# HSPA8 (Heat shock protein family A (Hsp70) member 8) in Oryctolagus cuniculus

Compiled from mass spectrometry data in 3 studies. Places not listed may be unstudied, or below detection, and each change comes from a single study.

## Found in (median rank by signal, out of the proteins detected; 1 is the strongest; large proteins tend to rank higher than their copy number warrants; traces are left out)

seminal plasma  rank 25 of 460 (1 study)
liver (Oryctolagus cuniculus with Rabbit haemorrhagic disease virus)  rank 130 of 1200 (1 study)
liver  rank 150 of 1100 (1 study)

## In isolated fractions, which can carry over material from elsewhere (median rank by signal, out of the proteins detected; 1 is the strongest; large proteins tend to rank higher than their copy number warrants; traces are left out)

brain, extracellular vesicles  rank 12 of 1600 (1 study)

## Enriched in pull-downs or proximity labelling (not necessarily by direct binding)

anti-FLAG pull-downs from rabbit RK-13 cells transfected with FLAG-tagged proteins; FLAG-p23 pull-down vs FLAG-GFP pull-down: 6.7x (n=3)